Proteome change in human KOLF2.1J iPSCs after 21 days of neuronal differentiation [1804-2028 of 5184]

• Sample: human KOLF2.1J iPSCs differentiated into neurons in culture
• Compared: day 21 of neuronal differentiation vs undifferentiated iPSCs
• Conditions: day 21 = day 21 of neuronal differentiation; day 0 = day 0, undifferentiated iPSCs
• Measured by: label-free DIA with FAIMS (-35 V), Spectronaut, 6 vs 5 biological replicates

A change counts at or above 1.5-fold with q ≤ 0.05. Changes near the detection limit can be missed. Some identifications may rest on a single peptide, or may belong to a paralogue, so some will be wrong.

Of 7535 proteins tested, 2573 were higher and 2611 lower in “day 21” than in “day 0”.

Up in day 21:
gene	factor	consistent replicates
SLC25A12	5.3x	6/6
ROGDI	5.3x	6/6
MARK4	5.3x	6/6
CERS6	5.3x	6/6
COTL1	5.3x	6/6
GALNT16	5.2x	6/6
IGFBPL1	5.2x	6/6
STX2	5.2x	6/6
LRRC57	5.2x	6/6
CDH4	5.2x	6/6
FYTTD1	5.2x	6/6
RUSF1	5.2x	6/6
ELMOD2	5.2x	6/6
GBA2	5.2x	6/6
ZDHHC6	5.2x	5/5
PIP4K2B	5.2x	6/6
CAMSAP2	5.2x	6/6
HNRNPA0	5.2x	6/6
H3BN98	5.2x	6/6
PCMT1	5.1x	6/6
NCS1	5.1x	6/6
LRRTM4	5.1x	6/6
MTRR	5.1x	3/3
PLEKHA6	5.1x	6/6
TTC9B	5.1x	6/6
DCXR	5.1x	6/6
RALB	5.1x	6/6
RAB2A	5.1x	6/6
SBF2	5.1x	6/6
SEZ6L2	5.1x	6/6
HKDC1	5.1x	6/6
MYO18A	5.1x	6/6
DNAJB14	5.1x	6/6
ALDH2	5x	6/6
CHN1	5x	6/6
HSPA4L	5x	6/6
UNKL	5x	6/6
VAT1	5x	6/6
TGFBRAP1	5x	6/6
TMEM30A	5x	6/6
CAMKV	5x	6/6
SYNGAP1	5x	6/6
LLGL2	5x	5/6
SGIP1	5x	6/6
ADD2	5x	6/6
SLC25A36	5x	6/6
GPHN	5x	6/6
ACYP1	5x	6/6
NEK7	5x	6/6
DCTN6	5x	6/6
ATP5ME	4.9x	6/6
WDR7	4.9x	6/6
BCS1L	4.9x	6/6
ESRRG	4.9x	6/6
ABLIM1	4.9x	6/6
DLG4	4.9x	6/6
SERINC3	4.9x	6/6
BTN2A1	4.9x	6/6
CAT	4.9x	6/6
ALK	4.9x	6/6
FYN	4.9x	6/6
PITPNM1	4.9x	6/6
HECW2	4.9x	6/6
SYT2	4.9x	6/6
ARHGAP39	4.9x	6/6
CYP4X1	4.9x	6/6
MECP2	4.9x	6/6
CYRIA	4.9x	6/6
FCHSD2	4.9x	6/6
POMT2	4.9x	6/6
TBC1D10B	4.9x	6/6
MYO5C	4.9x	6/6
SOS1	4.9x	6/6
KCTD21	4.8x	4/4
TTC28	4.8x	6/6
SLC39A6	4.8x	6/6
AMDHD2	4.8x	6/6
PREX1	4.8x	6/6
SHMT1	4.8x	2/2
GNA11	4.8x	6/6
FAT3	4.8x	6/6
NAGK	4.8x	6/6
PYGB	4.8x	6/6
RAB1B	4.8x	6/6
KLC2	4.8x	6/6
MON1A	4.8x	6/6
PELI2	4.8x	6/6
UQCC5	4.8x	4/4
ELOVL4	4.8x	6/6
GAA	4.8x	6/6
CDC42EP4	4.8x	6/6
TPD52	4.8x	6/6
SHF	4.8x	6/6
P4HTM	4.8x	6/6
LCOR	4.8x	6/6
ATP6V0C	4.8x	6/6
CLASP2	4.7x	6/6
RYR1	4.7x	6/6
SUSD2	4.7x	6/6
GABRA3	4.7x	6/6
EPB41	4.7x	6/6
PCDH8	4.7x	6/6
DLGAP4	4.7x	6/6
CXADR	4.7x	6/6
ZNFX1	4.7x	6/6
FRMD5	4.7x	6/6
ATP6V1B2	4.7x	6/6
GNB1	4.6x	6/6
CAMK4	4.6x	6/6
ROBO1	4.6x	6/6
DIP2B	4.6x	6/6
ARPIN	4.6x	6/6

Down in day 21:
symbol	factor	consistent replicates
LARP1B	3.8x	3/3
DDX56	3.8x	6/6
DTX2	3.8x	6/6
LGMN	3.7x	6/6
RPL4	3.7x	6/6
TAX1BP1	3.7x	2/2
TFB1M	3.7x	5/6
NUP153	3.7x	6/6
NHP2	3.7x	6/6
NOC3L	3.7x	6/6
HOOK1	3.7x	6/6
ATL3	3.7x	6/6
DRG1	3.7x	6/6
SSBP3	3.7x	4/4
KIFBP	3.7x	6/6
C16orf87	3.7x	6/6
DDX51	3.7x	6/6
SRFBP1	3.7x	6/6
HEATR5A	3.7x	3/3
GFPT1	3.7x	6/6
IKBKG	3.7x	6/6
AKAP13	3.7x	6/6
FAM76A	3.7x	4/4
MDC1	3.7x	6/6
PWP2	3.7x	6/6
DHX33	3.7x	6/6
GNL3L	3.7x	6/6
AAAS	3.7x	6/6
MBD4	3.7x	4/4
WDR33	3.7x	6/6
RBM28	3.7x	6/6
URB2	3.7x	6/6
UIMC1	3.7x	5/5
EBNA1BP2	3.7x	6/6
SETD6	3.7x	6/6
THUMPD3	3.7x	6/6
SNX5	3.7x	6/6
MRC2	3.7x	5/5
TBL3	3.7x	6/6
WDR36	3.7x	6/6
UBN2	3.7x	6/6
FAM217B	3.6x	6/6
MACF1	3.6x	3/3
SDHAF3	3.6x	2/2
NYNRIN	3.6x	5/5
ATIC	3.6x	6/6
NOL10	3.6x	6/6
HPS3	3.6x	5/6
CDON	3.6x	6/6
MTREX	3.6x	6/6
SUPT5H	3.6x	6/6
QTRT2	3.6x	6/6
DUSP23	3.6x	3/3
HPS5	3.6x	6/6
NSA2	3.6x	6/6
POLR1E	3.6x	6/6
HEXIM1	3.6x	6/6
DCTD	3.6x	5/5
RPLP2	3.6x	6/6
GEMIN4	3.6x	6/6
GABPA	3.6x	6/6
SPDL1	3.6x	2/2
TDRD7	3.6x	6/6
MSN	3.6x	6/6
MTPAP	3.6x	6/6
TASOR2	3.6x	6/6
NOL11	3.6x	6/6
L3MBTL2	3.6x	5/5
DDX31	3.6x	6/6
AJUBA	3.6x	3/3
POLR1A	3.6x	6/6
NCKIPSD	3.6x	6/6
UBR7	3.6x	6/6
ASNS	3.6x	6/6
ZC4H2	3.6x	2/2
BRD4	3.6x	6/6
PPP4R4	3.6x	2/2
DUS1L	3.6x	6/6
INO80D	3.6x	2/2
DCAF1	3.6x	6/6
RB1	3.5x	6/6
SPAG5	3.5x	6/6
SCPEP1	3.5x	2/2
PPWD1	3.5x	6/6
RPL3L	3.5x	6/6
AAMP	3.5x	6/6
METTL1	3.5x	6/6
POLR2G	3.5x	6/6
FRA10AC1	3.5x	5/5
XPO4	3.5x	6/6
REEP4	3.5x	4/4
AATF	3.5x	6/6
EDRF1	3.5x	6/6
MAEA	3.5x	6/6
ZNF639	3.5x	2/2
EXOSC10	3.5x	6/6
CNOT3	3.5x	6/6
DNTTIP2	3.5x	6/6
CBX1	3.5x	6/6
LDB3	3.5x	6/6
NIBAN2	3.5x	6/6
EPHA1	3.5x	5/6
TAF3	3.5x	6/6
ASF1A	3.5x	6/6
CRLF3	3.5x	6/6
ZNF347	3.5x	2/2
CHD1L	3.5x	6/6
UNC119B	3.5x	6/6
MFAP1	3.5x	6/6
HACL1	3.5x	6/6
RANBP1	3.5x	6/6
CWF19L2	3.5x	4/5
RRP7A	3.5x	6/6